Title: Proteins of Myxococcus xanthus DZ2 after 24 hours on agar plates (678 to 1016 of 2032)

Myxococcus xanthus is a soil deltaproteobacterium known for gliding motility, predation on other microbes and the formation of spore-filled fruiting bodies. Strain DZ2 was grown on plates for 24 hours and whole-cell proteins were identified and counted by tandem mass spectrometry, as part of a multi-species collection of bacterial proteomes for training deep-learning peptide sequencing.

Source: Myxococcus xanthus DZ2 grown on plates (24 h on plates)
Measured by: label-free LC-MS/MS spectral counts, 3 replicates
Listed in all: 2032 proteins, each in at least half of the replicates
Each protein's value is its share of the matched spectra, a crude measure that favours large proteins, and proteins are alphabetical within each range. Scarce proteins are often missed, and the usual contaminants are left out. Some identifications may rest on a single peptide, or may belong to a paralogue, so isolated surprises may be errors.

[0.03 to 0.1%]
atpC ATP synthase epsilon chain
bacN Bactofilin BacN
glgA Glycogen synthase
gpmI 2,3-bisphosphoglycerate-independent phosphoglycerate mutase
kdsB 3-deoxy-manno-octulosonate cytidylyltransferase
kynU Kynureninase
MXAN_1478 Nucleotide-binding protein MXAN_1478
panC Pantothenate synthetase
psuG Pseudouridine-5'-phosphate glycosidase
purM Phosphoribosylformylglycinamidine cyclo-ligase
pyrD Dihydroorotate dehydrogenase (quinone)
rnz Ribonuclease Z
rpmE Large ribosomal subunit protein bL31
rpsO Small ribosomal subunit protein uS15
rpsR Small ribosomal subunit protein bS18
tps Development-specific protein S
WP_011550288.1 hypothetical protein
WP_011550374.1 transcriptional regulator
WP_011550426.1 hypothetical protein
WP_011550556.1 butyryl-CoA dehydrogenase
WP_011550680.1 glutathione S-transferase
WP_011550749.1 dihydroxyacetone kinase
WP_011550775.1 peptidase M1
WP_011550789.1 hypothetical protein
WP_011550831.1 hypothetical protein
WP_011550985.1 glutathione S-transferase
WP_011550986.1 short-chain dehydrogenase
WP_011551039.1 2-amino-3-carboxymuconate-6-semialdehyde decarboxylase
WP_011551041.1 2-aminomuconate deaminase
WP_011551042.1 2-hydroxymuconic semialdehyde dehydrogenase
WP_011551169.1 UDP-glucose 6-dehydrogenase
WP_011551182.1 RNA polymerase sigma-54 factor
WP_011551243.1 S-adenosyl-L-methionine--L-methionine S-methyltransferase
WP_011551290.1 hypothetical protein
WP_011551311.1 bifunctional alpha,alpha-trehalose-phosphate synthase (UDP-forming)/trehalose-phosphatase
WP_011551412.1 pyridoxine/pyridoxamine 5'-phosphate oxidase
WP_011551505.1 DNA recombination/repair protein RecA
WP_011551537.1 peptidase M3
WP_011551681.1 aminotransferase V
WP_011551744.1 acetyltransferase
WP_011551800.1 hypothetical protein
WP_011552090.1 hypothetical protein
WP_011552126.1 aminoglycoside phosphotransferase
WP_011552148.1 hydrolase
WP_011552242.1 hypothetical protein
WP_011552358.1 NADPH:quinone oxidoreductase
WP_011552361.1 acetyl-CoA hydrolase
WP_011552389.1 NADPH:quinone oxidoreductase
WP_011552502.1 hypothetical protein
WP_011552556.1 DNA topoisomerase
WP_011552595.1 homoserine kinase
WP_011552730.1 hypothetical protein
WP_011552803.1 amphi-Trp domain-containing protein
WP_011552892.1 ABC transporter substrate-binding protein
WP_011552913.1 amidase
WP_011552975.1 gliding motility protein
WP_011552976.1 phosphoribosylamine--glycine ligase
WP_011553030.1 hypothetical protein
WP_011553115.1 gliding motility protein
WP_011553130.1 hypothetical protein
WP_011553153.1 hypothetical protein
WP_011553159.1 DNA polymerase I
WP_011553174.1 alanine racemase
WP_011553208.1 hypothetical protein
WP_011553219.1 NADP-dependent oxidoreductase
WP_011553323.1 alpha/beta hydrolase
WP_011553364.1 hypothetical protein
WP_011553438.1 transcription elongation factor GreA
WP_011553442.1 threonine synthase
WP_011553506.1 2-alkenal reductase
WP_011553547.1 hypothetical protein
WP_011553598.1 DNA repair ATPase
WP_011553702.1 trehalose synthase
WP_011553737.1 sugar kinase
WP_011553741.1 histidine--tRNA ligase
WP_011553760.1 hypothetical protein
WP_011553774.1 hypothetical protein
WP_011553811.1 enoyl-CoA hydratase
WP_011553822.1 X-Pro dipeptidyl-peptidase
WP_011553840.1 acyl-CoA thioesterase II
WP_011553988.1 acyl-CoA dehydrogenase
WP_011554152.1 hypothetical protein
WP_011554174.1 cysteine synthase
WP_011554226.1 histidinol-phosphatase
WP_011554385.1 hypothetical protein
WP_011554527.1 peptide synthetase
WP_011554575.1 sigma-54-dependent Fis family transcriptional regulator
WP_011554608.1 dTDP-glucose 4,6-dehydratase
WP_011554626.1 orotate phosphoribosyltransferase
WP_011554735.1 oxidoreductase
WP_011554757.1 beta-ketoacyl-ACP reductase
WP_011554846.1 gliding motility protein
WP_011554997.1 type 2 isopentenyl-diphosphate Delta-isomerase
WP_011555001.1 hypothetical protein
WP_011555045.1 hypoxanthine phosphoribosyltransferase
WP_011555114.1 Tol-Pal system protein YbgF
WP_011555146.1 hypothetical protein
WP_011555296.1 hypothetical protein
WP_011555351.1 epimerase
WP_011555369.1 choloylglycine hydrolase
WP_011555445.1 transcriptional initiation protein Tat
WP_011555570.1 acyl-CoA dehydrogenase
WP_011555662.1 thymidine phosphorylase
WP_011555671.1 deoxyribose-phosphate aldolase
WP_011555679.1 hypothetical protein
WP_011555709.1 isopenicillin-N epimerase
WP_011555718.1 acetyl-CoA carboxylase biotin carboxylase subunit
WP_011555797.1 hypothetical protein
WP_011555930.1 ribonuclease D
WP_011555970.1 iron transporter
WP_011555978.1 hybrid sensor histidine kinase/response regulator
WP_011556001.1 hypothetical protein
WP_011556012.1 indole-3-glycerol-phosphate synthase
WP_011556014.1 tryptophan synthase subunit beta
WP_011556469.1 protease
WP_011556536.1
WP_011556545.1 hypothetical protein
WP_011556564.1 stilbene synthase
WP_011556623.1 hypothetical protein
WP_011556629.1 acetyltransferase
WP_011556672.1 hypothetical protein
WP_011556708.1 decarboxylase
WP_011556787.1 flagellar motor protein MotA
WP_011556907.1 3-hydroxyacyl-CoA dehydrogenase
WP_011556908.1 acetyl-CoA acetyltransferase
WP_011556932.1 hypothetical protein
WP_011557008.1 hypothetical protein
WP_011557031.1 hypothetical protein
WP_011557226.1 hypothetical protein
WP_011557248.1 glycerol-3-phosphate dehydrogenase
WP_011557289.1 ornithine--oxo-acid transaminase
WP_020477608.1 serine hydrolase
WP_020477620.1 type III secretion protein
WP_020477744.1 cell envelope biogenesis protein LolA
WP_020477940.1 methylmalonate-semialdehyde dehydrogenase (acylating)
WP_020478064.1 ABC transporter
WP_020478114.1
WP_020478225.1 hypothetical protein
WP_020478258.1 Fe-S cluster assembly protein SufB
WP_020478303.1 O-methyltransferase
WP_020478310.1 3-phosphoshikimate 1-carboxyvinyltransferase
WP_020478525.1 galactose oxidase
WP_020478632.1 peptidase M16
WP_020478655.1 polyketide synthase
WP_020478803.1 alcohol dehydrogenase
WP_020478954.1 hypothetical protein
WP_020478986.1 hybrid sensor histidine kinase/response regulator
WP_020478992.1 hypothetical protein
WP_026113815.1 GGDEF domain-containing protein
WP_026113821.1 hypothetical protein
WP_026113899.1 glycosyl transferase family 1
WP_026113996.1 peptidylprolyl isomerase
WP_026114029.1 diphosphomevalonate decarboxylase
WP_026114114.1 ferredoxin
WP_026114175.1 membrane protein
WP_026114187.1 twitching motility protein PilT
WP_026114197.1 glycerol acyltransferase
WP_026114211.1 hypothetical protein
WP_026114251.1 TIGR04551 family protein
WP_026114322.1 hypothetical protein
WP_043611810.1 ribulose-phosphate 3-epimerase
WP_043612636.1 ribose-phosphate pyrophosphokinase
WP_043612804.1 FHA domain-containing protein
WP_044272903.1 histidine kinase
WP_044277770.1 cytochrome b6

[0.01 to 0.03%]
AAF87931.1 putative serine protease DO-like precursor
AAV40995.1
atpF ATP synthase subunit b
bioB Biotin synthase
cysI Sulfite reductase [NADPH] hemoprotein beta-component
encC Encapsulin nanocompartment cargo protein EncC
fhs Formate--tetrahydrofolate ligase
glgE Alpha-1,4-glucan:maltose-1-phosphate maltosyltransferase
lepA Elongation factor 4
lpxA Acyl-[acyl-carrier-protein]--UDP-N-acetylglucosamine O-acyltransferase
murA UDP-N-acetylglucosamine 1-carboxyvinyltransferase
pheS Phenylalanine--tRNA ligase alpha subunit
prmA Ribosomal protein L11 methyltransferase
spoVG Putative septation protein SpoVG
WP_002634092.1 transcriptional regulator
WP_002634235.1 iron-sulfur cluster scaffold-like protein
WP_011550267.1 hypothetical protein
WP_011550401.1 aminotransferase class V
WP_011550434.1 hypothetical protein
WP_011550555.1 hypothetical protein
WP_011550801.1 hypothetical protein
WP_011550805.1 activator of HSP90 ATPase
WP_011550886.1 uracil-DNA glycosylase
WP_011550996.1 hypothetical protein
WP_011551186.1 PTS fructose transporter subunit IIA
WP_011551191.1 single-stranded DNA-binding protein
WP_011551206.1 NADH dehydrogenase subunit E
WP_011551369.1 deaminase reductase
WP_011551407.1 phosphotransferase
WP_011551459.1 hypothetical protein
WP_011551549.1 threonine aldolase
WP_011551645.1 glycogen debranching enzyme GlgX
WP_011551649.1 hypothetical protein
WP_011551683.1 serine acetyltransferase
WP_011551755.1 epoxide hydrolase
WP_011551852.1 cytochrome P450
WP_011552011.1 serine hydrolase
WP_011552060.1 ArsR family transcriptional regulator
WP_011552108.1 monothiol glutaredoxin, Grx4 family
WP_011552120.1 hypothetical protein
WP_011552124.1 MaoC family dehydratase
WP_011552266.1 glucose dehydrogenase
WP_011552366.1 fibro-slime domain-containing protein
WP_011552391.1 calcium-binding protein
WP_011552534.1 hypothetical protein
WP_011552537.1 hypothetical protein
WP_011552554.1 PEGA domain-containing protein
WP_011552584.1 type II secretion system protein GspE
WP_011552592.1 cyclic nucleotide-binding protein
WP_011552608.1 gliding motility protein
WP_011552638.1 NUDIX hydrolase
WP_011552642.1 alpha-ribazole-5-phosphate phosphatase
WP_011552659.1 heme biosynthesis protein HemY
WP_011552662.1 glycerophosphoryl diester phosphodiesterase
WP_011552672.1 hypothetical protein
WP_011552685.1 acetyltransferase
WP_011552711.1 YggS family pyridoxal phosphate enzyme
WP_011552742.1 hypothetical protein
WP_011552762.1 GTP-binding protein
WP_011552946.1 hypothetical protein
WP_011553018.1 two-component system response regulator
WP_011553042.1
WP_011553050.1 glycoside hydrolase
WP_011553051.1 peptidase S1
WP_011553074.1 hypothetical protein
WP_011553171.1 2-dehydropantoate 2-reductase
WP_011553264.1 3-deoxy-7-phosphoheptulonate synthase
WP_011553333.1 glycerol-3-phosphate O-acyltransferase
WP_011553380.1 L-seryl-tRNA(Sec) selenium transferase
WP_011553384.1 hypothetical protein
WP_011553401.1 hypothetical protein
WP_011553418.1 pantetheine-phosphate adenylyltransferase
WP_011553533.1 cupin
WP_011553544.1 pyruvate kinase
WP_011553658.1 glutamate-1-semialdehyde aminotransferase
WP_011553694.1 hypothetical protein
WP_011553716.1 hypothetical protein
WP_011553770.1 3-hydroxybutyryl-CoA dehydratase
WP_011553815.1 chromosome partitioning protein
WP_011553861.1 hypothetical protein
WP_011553927.1 glutamate synthase
WP_011554071.1 adenylyl-sulfate kinase
WP_011554158.1 hypothetical protein
WP_011554234.1 glycine oxidase ThiO
WP_011554293.1 thioesterase
WP_011554294.1 hypothetical protein
WP_011554350.1 hypothetical protein
WP_011554411.1 hypothetical protein
WP_011554561.1 acetyltransferase
WP_011554562.1 pilus assembly protein PilZ
WP_011554581.1 ABC-F family ATPase
WP_011554620.1 hypothetical protein
WP_011554622.1 L-aspartate oxidase
WP_011554630.1 lysophospholipase
WP_011554754.1 ribose 5-phosphate isomerase B
WP_011554756.1 acyl carrier protein
WP_011554761.1 hypothetical protein
WP_011554838.1 signal recognition particle protein
WP_011554877.1 glutaredoxin 3
WP_011554999.1 ligand-gated channel protein
WP_011555011.1 peptidase M16
WP_011555015.1 hypothetical protein
WP_011555018.1 cell envelope biogenesis protein OmpA
WP_011555031.1 hypothetical protein
WP_011555049.1 ribose-phosphate pyrophosphokinase
WP_011555062.1 RNA polymerase subunit sigma
WP_011555092.1 amidohydrolase
WP_011555135.1 membrane protein
WP_011555144.1 HEXXH motif domain-containing protein
WP_011555161.1 hypothetical protein
WP_011555182.1 peptidase
WP_011555293.1 GDP-4-dehydro-6-deoxy-D-mannose reductase
WP_011555330.1 hybrid sensor histidine kinase/response regulator
WP_011555443.1 hypothetical protein
WP_011555470.1 hypothetical protein
WP_011555505.1 zinc chelation protein SecC
WP_011555531.1 inorganic pyrophosphatase
WP_011555572.1
WP_011555577.1 hypothetical protein
WP_011555633.1
WP_011555678.1 collagen-binding protein
WP_011555688.1 hypothetical protein
WP_011555710.1 phosphatase
WP_011555721.1 hypothetical protein
WP_011555765.1 transcriptional regulator
WP_011555904.1 transglutaminase
WP_011555932.1 O-methyltransferase
WP_011555966.1 1-acyl-sn-glycerol-3-phosphate acyltransferase
WP_011556056.1 NADPH:quinone oxidoreductase
WP_011556088.1 oxidoreductase
WP_011556128.1 hypothetical protein
WP_011556273.1 cupin
WP_011556305.1 6-phosphofructokinase
WP_011556317.1 S-methyl-5-thioribose-1-phosphate isomerase
WP_011556441.1 dehydrogenase
WP_011556553.1 two-component system response regulator
WP_011556598.1 hypothetical protein
WP_011556669.1 hypothetical protein
WP_011556680.1 hypothetical protein
WP_011556687.1 coproporphyrinogen III oxidase
WP_011556738.1 hypothetical protein
WP_011556807.1 hypothetical protein
WP_011556906.1 aldehyde dehydrogenase
WP_011557151.1 alpha/beta hydrolase
WP_011557267.1 hypothetical protein
WP_011557293.1 (2Fe-2S)-binding protein
WP_011557302.1 hypothetical protein
WP_013938428.1 hypothetical protein
WP_020477629.1 protease TldD
WP_020477815.1 hypothetical protein
WP_020477851.1 peptidoglycan-binding protein LysM
WP_020477882.1 hypothetical protein
WP_020477888.1 methyltransferase type 11
WP_020478204.1 nucleotide exchange factor GrpE
WP_020478256.1 hypothetical protein
WP_020478257.1 asparaginase
WP_020478259.1 ethanolamine utilization protein EutJ
WP_020478376.1 DNA ligase (NAD(+)) LigA
WP_020478394.1 hypothetical protein, partial
WP_020478441.1 pilus biogenesis operon protein
WP_020478597.1 hypothetical protein
WP_020478605.1 epimerase
WP_020478631.1 hypothetical protein
WP_020478862.1 hypothetical protein, partial
WP_020478955.1 hypothetical protein
WP_020479187.1 hypothetical protein
WP_020480807.1 PBS lyase
WP_026113876.1 hypothetical protein
WP_026114053.1 short-chain dehydrogenase
WP_026114167.1 hypothetical protein
WP_026114267.1 tryptophan 2,3-dioxygenase
WP_043611531.1 metallophosphatase
WP_043611561.1 pilus assembly protein PilZ
WP_043612620.1 hypothetical protein